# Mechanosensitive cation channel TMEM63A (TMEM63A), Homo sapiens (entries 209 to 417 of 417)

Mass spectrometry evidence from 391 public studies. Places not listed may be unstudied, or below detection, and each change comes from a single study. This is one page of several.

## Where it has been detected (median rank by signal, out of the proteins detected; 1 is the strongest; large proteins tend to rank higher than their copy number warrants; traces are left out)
* OCI-AML5 cells	rank 3700 of 5900 (1 study)
* kidney tubular epithelial cells	rank 4700 of 9200 (1 study)
* NCI-H2030 cells	rank 3900 of 6200 (1 study)
* colorectal cancer organoids	rank 3900 of 6300 (2 studies, 3800 to 4000)
* leukemic stem/progenitor cells	rank 4400 of 7800 (1 study)
* astrocytes (Homo sapiens with Severe acute respiratory syndrome coronavirus 2)	rank 3700 of 5600 (1 study)
* induced hepatocytes	rank 3800 of 5900 (1 study)
* peripheral blood leukemia cells	rank 3800 of 5600 (3 studies, 3500 to 3900)
* T-REx-293 cells	rank 4700 of 8900 (1 study)
* craniopharyngioma	rank 3600 of 5300 (1 study)
* astrocytes (Homo sapiens with Human immunodeficiency virus 1 with Severe acute respiratory syndrome coronavirus 2)	rank 3800 of 5600 (1 study)
* iPSC-derived cardiomyocytes	rank 5300 of 11000 (1 study)
* SKM-1 cells	rank 3900 of 6000 (1 study)
* KM12 cells	rank 3800 of 5500 (2 studies, 3000 to 4600)
* choroid plexus organoids	rank 4100 of 6300 (1 study)
* induced pluripotent stem cells	rank 4500 of 7800 (7 studies, 4000 to 5800)
* LS1034 cells	rank 4500 of 7900 (1 study)
* PEO1 cells	rank 4100 of 6300 (1 study)
* A431 cells	rank 4600 of 8000 (2 studies, 4100 to 5100)
* THP-1 macrophages (Homo sapiens with Vaccinia virus)	rank 4400 of 7200 (1 study)
* pericytes	rank 4200 of 6500 (1 study)
* pericytes (Homo sapiens with Human immunodeficiency virus 1 with Severe acute respiratory syndrome coronavirus 2)	rank 4200 of 6500 (1 study)
* gastric cancer cell lines	rank 4500 of 7500 (1 study)
* NCI-H1568 cells	rank 4400 of 7200 (1 study)
* SU.86.86 cells	rank 4700 of 7900 (1 study)
* A375 cells	rank 4500 of 7400 (4 studies, 180 to 4600)
* DU145 cells	rank 4100 of 6000 (1 study)
* U2OS cells	rank 5100 of 9300 (2 studies, 4000 to 6200)
* Kasumi-1 cells	rank 4100 of 5900 (1 study)
* KG-1a cells	rank 4100 of 6000 (1 study)
* T-ALL cells	rank 4600 of 7500 (1 study)
* cervical squamous cell carcinoma cells	rank 4300 of 6300 (1 study)
* Jurkat cells	rank 4600 of 7500 (3 studies, 3700 to 5700)
* SH-SY5Y cells	rank 4900 of 8400 (1 study)
* pericytes (Homo sapiens with Severe acute respiratory syndrome coronavirus 2)	rank 4300 of 6500 (1 study)
* intestinal organoid monolayers (Homo sapiens with microbial community)	rank 4300 of 6300 (1 study)
* Mono-Mac-6 cells	rank 4200 of 6000 (1 study)
* N/TERT-1 keratinocytes	rank 4500 of 6900 (1 study)
* cardiac endothelial cells	rank 5000 of 8400 (1 study)
* blood outgrowth endothelial cells	rank 5000 of 8300 (1 study)
* NCI-H929 cells	rank 5000 of 8500 (1 study)
* kidney endothelial cells	rank 5000 of 8500 (1 study)
* liver endothelial cells	rank 5000 of 8400 (1 study)
* CD34+ hematopoietic stem/progenitor cells	rank 4600 of 7000 (1 study)
* mobilized peripheral blood CD34+ cells	rank 5000 of 8300 (1 study)
* HaCaT cells	rank 5200 of 9000 (2 studies, 5000 to 5400)
* Flp-In T-REx 293 cells	rank 5000 of 8300 (1 study)
* mesenchymal stem cells	rank 4600 of 6800 (1 study)
* HUVEC	rank 5200 of 8900 (2 studies, 5100 to 5300)
* Ishikawa cells	rank 4600 of 6800 (1 study)
* lung endothelial cells	rank 5200 of 8500 (1 study)
* cholangiocytes	rank 4900 of 7500 (1 study)
* fibroblasts	rank 4900 of 7600 (1 study)
* HEK293 cells	rank 5100 of 8100 (7 studies, 2300 to 7300)
* 293T cells (Homo sapiens with Severe acute respiratory syndrome coronavirus 2)	rank 5000 of 7600 (1 study)
* OV81.2 cells	rank 4900 of 7200 (1 study)
* brain endothelial cells	rank 5300 of 8500 (1 study)
* aortic endothelial cells	rank 5400 of 8600 (1 study)
* SK-MEL-28 cells	rank 6000 of 11000 (1 study)
* 293T cells	rank 5000 of 7600 (1 study)
* WM239A cells	rank 4900 of 7200 (1 study)
* iPSC-derived astrocytes (Homo sapiens with JC polyomavirus)	rank 5100 of 7600 (1 study)
* 1321N1 cells	rank 6100 of 11000 (1 study)
* embryoid bodies	rank 5800 of 9500 (1 study)
* MCF10A cells	rank 5100 of 7400 (3 studies, 3300 to 5400)
* OVCAR-3 cells	rank 5500 of 8700 (2 studies, 4500 to 6500)
* ARPE-19 cells	rank 5400 of 8300 (1 study)
* IMR-90 cells	rank 5200 of 7500 (1 study)
* A549 cells	rank 5500 of 7900 (1 study)
* KYSE-270 cells	rank 5700 of 8300 (1 study)
* HCT116 cells	rank 6800 of 11000 (1 study)
* prostate cancer cells	rank 6500 of 9600 (1 study)
* HEK293T cells	rank 6600 of 9800 (2 studies, 6500 to 6700)

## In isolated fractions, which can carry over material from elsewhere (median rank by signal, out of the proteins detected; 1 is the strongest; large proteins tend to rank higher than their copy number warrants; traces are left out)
* A549 cells, late endosomes (Homo sapiens with Influenza A virus)	rank 560 of 7200 (1 study)
* MM.1S cells, cell surface	rank 380 of 2900 (1 study)
* OVCAR-8 cells, cell surface	rank 380 of 1300 (1 study)
* RPMI 8226 cells, cell surface	rank 580 of 2900 (2 studies, 540 to 620)
* SK-BR-3 cells, membranes	rank 640 of 2500 (1 study)
* HEK293F cells, sucrose cushion pellet	rank 600 of 2000 (1 study)
* HEK293F cells, cytosol	rank 750 of 2900 (1 study)
* plasma cells, cell surface	rank 850 of 3500 (1 study)
* L363 cells, cell surface	rank 810 of 3000 (1 study)
* AMO-1 cells, cell surface	rank 900 of 3400 (1 study)
* A549 cells, early endosomes (Homo sapiens with Influenza A virus)	rank 1600 of 7400 (1 study)
* metastatic melanoma tissue, extracellular vesicles	rank 1700 of 6000 (1 study)

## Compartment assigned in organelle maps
* Golgi apparatus, including endosome and lysosome	HCC827 cells, MCF7 cells, NCI-H322 cells, U251 cells

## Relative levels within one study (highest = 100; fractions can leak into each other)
* biliary tract cancer cell lines 100, breast cancer cell lines 94, large intestine cancer cell lines 89, stomach cancer cell lines 81, down to prostate cancer cell lines 28
* SK-BR-3 cells 100, HCC70 cells 85, HCC1937 cells 71, HCC1954 cells 58, down to MCF7 cells 39
* HCC1419 cells 100, SUM149PT cells 84, T47D cells 76, BT-20 cells 66, down to CAL-51 cells 38
* HCC1599 cells 100, SUM185PE cells 66, HCC2157 cells 63, MDA-MB-453 cells 58, down to BT-549 cells 34
* hepatocytes 100, Kupffer cells 41, hepatic stellate cells 34, liver sinusoidal endothelial cells 11
* SIG-M5 cells 100, OCI-AML3 cells 93, PLB-985 cells 88, PL-21 cells 74, down to MOLM-13 cells 14
* SK-MEL-3 cells 100, SK-MEL-1 cells 49, A375 cells 47, SH-4 cells 41, down to G-361 cells 17
* COG-LL-355h cells 100, ALL-PO cells 72, TMD5 cells 65, COG-LL-402h cells 61, down to MOLT-17 cells 22
* SK-BR-3 cells membranes 100, Caco-2 cells membranes 39, PNT2 cells membranes 22
* SNU-387 cells 100, Huh7 cells 48, PH5CH hepatocytes 39, Hep3B cells 34, down to HLE cells 9
* SNU-387 cells 100, Huh7 cells 48, PH5CH cells 39, Hep3B cells 34, down to PH5CM-LTb1 cells 6
* gastric tumor tissue 100, gastric tumor tissue immune cells 11, gastric tumor stroma 8
* K562 cells 100, NOMO-1 cells 35, MOLM-16 cells 32
* fractions of MDA-MB-231 cells: large extracellular vesicles 100, blebbisomes 79, motile vesicles 55, small extracellular vesicles 42

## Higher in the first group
* human 1BR3-hTERT immortalized fibroblasts; 6 Gy irradiation (48 h) vs untreated, in PBRM1 knockout cells: 1.4x (n=2)
* human A375 melanoma cells; riboflavin-deficient vs 1 µM riboflavin medium, 144 h: 1.6x (n=5)
* human A549 lung adenocarcinoma cells; bleomycin (60 ug/mL, 72 h) vs DMSO control: 1.7x (n=5)
* extracellular vesicles isolated from human amniotic fluid; term vs second trimester gestation: 2.4x (n=6)
* human ASC/TERT1 adipose-derived mesenchymal stem cells carrying an empty vector; osteogenic induction for 14 days vs growth medium (day 0), mock control cells: 2.9x (n=3)
* brain tissue from human donors; c9+FTLD-TDP vs healthy control: 2x (n=10)
* human CHLA-25 Ewing sarcoma cells with doxycycline-inducible EWSR1-ERG shRNA; doxycycline-induced EWSR1-ERG knockdown vs untreated: 2x (n=3)
* extracellular vesicles isolated from the interstitium of human colon tissue; colon tumour vs non-tumour mucosa: 2.4x (n=10)
* colon tissue from colorectal cancer patients; colorectal cancer tumor vs adjacent normal tissue: 1.8x (n=45)
* cultured human cells; FBL knockdown vs scrambled control, 48 h: 1.4x (n=3)
* cultured human cells; FBL knockdown vs scrambled control, 96 h: 1.7x (n=3)
* cultured human cells; STM METTL3 inhibitor vs DMSO: 1.4x (n=4)
* human neocortex-derived neuroepithelial stem cell cultures; 30 days of differentiation vs undifferentiated stem cells: 3.3x (n=3)
* human neocortex-derived neuroepithelial stem cell cultures; 60 days of differentiation vs undifferentiated stem cells: 4.1x (n=3)
* human neocortex-derived neuroepithelial stem cell cultures; 90 days of differentiation vs undifferentiated stem cells: 5.1x (n=3)
* microdissected parenchymal regions of pancreas from pancreatic ductal adenocarcinoma patients; neoplastic parenchyma vs histologically healthy acinar parenchyma: 2x (n=9)
* patient-derived GNS166 glioma stem cells cultured as adherent neural stem cell cultures; 5 µM FRB44 vs untreated: 1.9x (n=4)
* patient-derived GNS166 glioma stem cells cultured as adherent neural stem cell cultures; 5 µM FRB56 vs untreated: 1.8x (n=4)
* human GSC456 glioblastoma stem cells; YRDC knockdown vs control knockdown, both in high threonine medium: 1.8x (n=4)
* human HEK293 cells; ATP5F1B knockout vs wild type: 1.6x (n=3)
* human HEK293 wild-type cells; hypoxia (1% O2, 1 week) vs normoxia (21% O2): 1.9x (n=3)
* human HEK293T cells; DMAC1 knockout vs wild type: 1.8x (n=3)
* human HEK293T cells; NDUFA8 knockout vs wild type: 1.9x (n=3)
* human HEK293T cells; NDUFAF4 knockout vs wild type: 1.6x (n=3)
* human HMC3 microglial cells; Torin2 (24 h) vs DMSO: 2.2x (n=3)
* decellularized extracellular matrix deposited by iPSC-derived cardiac fibroblasts; pro-fibrotic conditions (no bFGF, higher seeding density) vs control (bFGF): 4.2x (n=3)
* human Ff-I01 iPSCs differentiated into hepatocyte-like cells in 2D culture; day 4 of differentiation vs day 0 iPSCs: 3.8x (n=2)
* human Ff-I01 iPSCs differentiated into hepatocyte-like cells in 2D culture; day 7 of differentiation vs day 0 iPSCs: 5.8x (n=3)
* human Ff-I01 iPSCs differentiated into hepatocyte-like cells in 2D culture; day 9 of differentiation vs day 0 iPSCs: 5.7x (n=3)
* human Ff-I01 iPSCs differentiated into hepatocyte-like cells in 2D culture; day 11 of differentiation vs day 0 iPSCs: 5.6x (n=3); this study has 3 more such comparisons
* immune cell-depleted cell pellets (tumor, hepatocyte and stromal cells) from liver tissue of patients with hepatocellular carcinoma; hepatocellular carcinoma tumor vs adjacent non-tumorous liver: 1.8x (n=29)
* human MCF10A cells; TGF-β1 (10 days) vs untreated: 1.5x (n=2)
* human MDA-MB-231 triple-negative breast cancer cells; cisplatin-resistant vs cisplatin-sensitive: 1.5x (n=3)
* human MDA-MB-231 breast cancer cells; palbociclib (7 days) vs DMSO, in serum-containing medium: 1.5x (n=2)
* human MDA-MB-231 breast cancer cells; palbociclib (7 days) vs DMSO, serum-free medium for the last 24 h: 1.4x (n=3)
* human OCI-Ly8 diffuse large B cell lymphoma cells; DOT1L inhibitor plus EZH2 inhibitor vs DMSO: 1.6x (n=4)
* human PC3 prostate cancer cells vs human RWPE-1 benign prostate epithelial cells; PC3 prostate cancer cells vs benign RWPE-1 cells, both in MEM: 2.7x (n=3)
* human POE Ewing sarcoma cells with doxycycline-inducible EWSR1-FLI1 shRNA; doxycycline-induced EWSR1-FLI1 knockdown vs untreated: 1.6x (n=3)
* human ReNcell neural stem cells differentiated into neurons; day 3 vs day 0 of neuronal induction, 2D culture: 1.8x (n=2)
* human ReNcell neural stem cells differentiated into neurons; day 8 vs day 0 of neuronal induction, 2D culture: 1.7x (n=2)
* human ReNcell neural stem cells differentiated into neurons; day 18 vs day 0 of neuronal induction, 2D culture: 1.7x (n=2)
* human ReNcell neural stem cells differentiated into neurons; day 3 vs day 0 of neuronal induction, 3D culture: 1.5x (n=2); this study has 2 more such comparisons
* human RH-1 Ewing sarcoma cells with doxycycline-inducible EWSR1-FLI1 shRNA; doxycycline-induced EWSR1-FLI1 knockdown vs untreated: 2.2x (n=3)
* human SH-SY5Y neuroblastoma cells; FT671 vs DMSO, undifferentiated: 2x (n=3)
* human THP-1 monocytic cells; 40 nM bis-HTE-dd-cGAMP for 18 h vs untreated: 1.5x (n=4)
* PMA-differentiated human THP-1 macrophages vs human THP-1 cells; PMA-differentiated M0 macrophages vs undifferentiated THP-1 monocytes: 6x (n=3)
* human U1 promonocytic cells latently infected with HIV-1; DON vs untreated: 1.6x (n=3)
* human U1 promonocytic cells latently infected with HIV-1; DON plus prostratin vs untreated: 1.5x (n=3)
* human U937 promonocytic cells; DON vs untreated: 1.5x (n=3)
* human U937 promonocytic cells; DON plus prostratin vs untreated: 1.4x (n=3)
* human WI-38 fibroblast cells; aging vs control: 2.3x

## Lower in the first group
* human 22Rv1 prostate cancer cells vs human RWPE-1 benign prostate epithelial cells; 22Rv1 prostate cancer cells vs benign RWPE-1 cells, both in MEM: 3.2x (n=3)
* BRAF-inhibitor-resistant human A375R melanoma cells selected with PLX4032 vs human A375 melanoma cells; BRAF-inhibitor-resistant A375R vs parental A375, both DMSO-treated: 1.5x (n=4)
* human A549 cells; influenza A virus infection (18 h) vs mock: quantified only in mock (n=3)
* human Calu-3 cells; SARS-CoV-2 infection (24 h) vs mock: 1.4x (n=3)
* differentiated epithelial cells of human colon organoids grown in vitro vs stem cells of human colon organoids grown in vitro; differentiated cells vs stem cells: 1.7x (n=3)
* human neocortex-derived neuroepithelial stem cell cultures; 120 days of differentiation vs undifferentiated stem cells: 1.8x (n=2)
* human HCT-116 colon cancer cells; CB039 (24 h) vs DMSO: 2.6x (n=4)
* human HCT-116 colon cancer cells; CB093 (24 h) vs DMSO: 1.7x (n=4)
* human HEK293T cells; MARCHF6 knockout vs non-targeting control: 1.9x (n=3)
* immature hepatocytes (day 16 of differentiation) derived from human embryonic stem cells; HNF4A DNA-binding domain deletion vs wild type, at day 16: 3.9x (n=4)
* human HFF-1 foreskin fibroblasts; HCMV infection (72 h) vs mock, in ZAP knockout cells: 18x (n=4)
* human HT-29 colorectal adenocarcinoma cells; 25 µM mitragynine (24 h) vs DMSO vehicle: 2.1x (n=5)
* human HT-29 colorectal adenocarcinoma cells; 50 µM mitragynine (24 h) vs DMSO vehicle: 2.6x (n=5)
* proliferative early-passage human IMR90 lung fibroblasts; DMAG-17 (3 days) vs untreated: 1.5x (n=3)
* human induced pluripotent stem cells 201B7 vs human dermal fibroblasts HDF1388 in culture; iPSC 201B7 vs parental dermal fibroblasts: 3.8x (n=3)
* human induced pluripotent stem cells differentiated into keratinocytes in culture; passage 0 vs day 17 of differentiation: 4.4x (n=5)
* human K562 leukemia cells; CDS2 knockout vs control sgRNA: 2.5x (n=4)
* fresh-frozen tumour tissue from patients with liver or bile duct cancers; hepatocellular carcinoma vs intrahepatic cholangiocarcinoma on normal liver: 2.5x (n=6)
* human LNCaP prostate cancer cells vs human RWPE-1 benign prostate epithelial cells; LNCaP prostate cancer cells vs benign RWPE-1 cells, both in MEM: 3.4x (n=3)
* membrane proteins from human lung adenocarcinoma cell lines; CL1-5 cell line vs CL1-0 cell line: 1.7x (n=3)
* early-stage non-small cell lung cancer tumours; squamous cell carcinoma vs adenocarcinoma: 1.5x (n=32)
* early-stage non-small cell lung cancer tumours; large cell carcinoma vs adenocarcinoma: 1.4x (n=22)
* early-stage non-small cell lung cancer tumours; large cell neuroendocrine carcinoma vs adenocarcinoma: 1.7x (n=10)
* human MCF7 breast cancer cells; long-term estrogen-deprived (LTED) vs parental, both serum-starved and unstimulated: 1.8x (n=3)
* human MDA-MB-231 breast cancer cells; PLXNB2 siRNA knockdown vs control siRNA, both as clusters: 2.2x (n=3)
* human PSN1 pancreatic cancer cells; JNJ-64619178 plus indisulam (96 h) vs DMSO: 1.9x (n=8)
* human induced pluripotent stem cell-derived retinal pigment epithelium monolayers; 48 h after enzymatic dissociation vs undissociated monolayer: 1.4x (n=3)
* human RWPE-1 benign prostate epithelial cells; KSFM vs MEM culture medium in RWPE-1 cells: 1.7x (n=3)
* in vitro differentiated human SGBS adipocytes; 10 µM TBBPA vs DMSO (4 days): 1.9x (n=4)
* in vitro differentiated human SGBS adipocytes; 10 µM TBBPS vs DMSO (4 days): 1.5x (n=4)
* in vitro differentiated human SGBS adipocytes; 10 µM TCBPA vs DMSO (4 days): 1.7x (n=4)
* in vitro differentiated human SGBS adipocytes; rosiglitazone vs DMSO (8 days): 1.8x (n=3); this study has 4 more such comparisons
* human SK-MEL-2 melanoma cells; CDS2 knockout vs control sgRNA: 1.5x (n=4)
* human VCaP prostate cancer cells after 2 days in hormone-deprived medium; 1 nM R1881 for 28 h vs DMSO: 2.8x (n=3)

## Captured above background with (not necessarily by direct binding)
* neutravidin pull-downs of clicked probe-labeled proteins from human epithelial cancer cells; x-alk-IAA probe with UV vs without UV: quantified only in x-alk-IAA UV (n=4)
* anti-FLAG pull-downs from human HaCaT keratinocytes expressing FLAG-tagged dengue virus envelope protein; wild-type envelope pull-down vs control pull-down: quantified only in HaCaT WT E (n=3)
* anti-FLAG pull-downs from human HaCaT keratinocytes expressing FLAG-tagged dengue virus envelope protein; E273T envelope pull-down vs control pull-down: quantified only in HaCaT E273T (n=3)
* acyl-biotin exchange pull-downs from human HEK293T cells; with hydroxylamine vs without hydroxylamine: quantified only in with hydroxylamine (n=2)
* streptavidin pull-downs of APEX2-biotinylated proteins from human HEK293T cells; lysosomal APEX2 (LAMP1) vs cytosolic APEX2 (NES): quantified only in LAMP1 (n=3)
* streptavidin pull-downs of APEX2-biotinylated proteins from human HEK293T cells; late endosome/lysosome APEX2 (LAMTOR1) vs cytosolic APEX2 (NES): quantified only in LAMTOR1 (n=3)
* anti-galectin-9 immunoprecipitates from human monocyte-derived dendritic cells vs anti-IgG isotype control immunoprecipitates from human monocyte-derived dendritic cells; galectin-9 IP vs isotype IgG IP: quantified only in Gal9 IP (n=3)
* streptavidin pull-downs of newly synthesized extracellular matrix proteins from human NCI-H358 lung carcinoma cell tumoroids; Ac4GalNAz-labelled pull-down vs vehicle (DMSO) pull-down: 3.2x (n=4)
* streptavidin pull-downs from human cells with doxycycline-induced NRAS Q61R expression after 14 days of senescence induction; 673A-MA probe pull-down vs DMSO no-probe control: 5.2x (n=4)
* primary high-grade serous ovarian cancer cells derived from patient ascites and cultured ex vivo; 3D spheres enriched for cancer stem cells vs adherent 2D culture: 2.5x (n=10)
* streptavidin pull-downs from human U87MG glioma cells; endocytosed biotinylated capture vs control capture, normoxia: quantified only in Endocytosed normoxia (n=3)
* streptavidin pull-downs from human U87MG glioma cells; endocytosed biotinylated capture vs control capture, hypoxia: quantified only in Endocytosed hypoxia (n=3)

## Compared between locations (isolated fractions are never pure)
* Homo sapiens A549 cells; late vs early endosomes, infected without amphotericin B: 3.9x higher (n=3)
* archival FFPE triple-negative breast cancer tissue, laser-microdissected cellular neighborhoods; immune-enriched vs tumor-enriched cellular neighborhood: 2.9x higher (n=4)
* Homo sapiens CD4+ T cells; membrane/organelle fraction vs cytosol, resting cells: 3.1x higher (n=3)
* cortical brain tissue of healthy adult humans; isolated cerebral vessels vs bulk cortical tissue: 2.6x higher (n=4)
* Homo sapiens; cultured fibroblasts vs cultured keratinocytes: 8.1x higher (n=5)
* Homo sapiens foreskin fibroblasts; nuclear vs cytoplasmic fraction, mock-infected: 1.6x higher (n=3)
* Homo sapiens; tumor cell regions vs cancer-associated fibroblast regions: 9.8x higher (n=3)
* Homo sapiens; HepG2 cells vs PH5CH hepatocytes: 2.2x lower (n=3)
* Homo sapiens; KURAMOCHI vs CAOV3 cells: 2.3x lower (n=6)
* Homo sapiens; liver sinusoidal endothelial cells vs hepatocytes: 8x lower (n=3)
* Homo sapiens; islets vs exocrine tissue, non-pregnant: 2.9x lower (n=6)

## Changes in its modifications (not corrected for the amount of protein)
* S735 phosphorylation (O94886): human MIA PaCa-2 cells; 10% serum (10 min) vs untreated: 26x lower (n=4)